GNPDA2 – Glucosamine-6-phosphate isomerase, Felis catus

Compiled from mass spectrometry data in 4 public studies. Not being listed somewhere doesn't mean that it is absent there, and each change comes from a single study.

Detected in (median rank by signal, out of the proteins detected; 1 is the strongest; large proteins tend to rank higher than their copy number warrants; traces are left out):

blood serum  no. 530 of 1600 (1 study)
oocytes  no. 910 of 3200 (1 study)
brain  no. 880 of 1300 (1 study)
renal cortex  no. 1200 of 2600 (1 study)
renal medulla  no. 1300 of 2400 (1 study)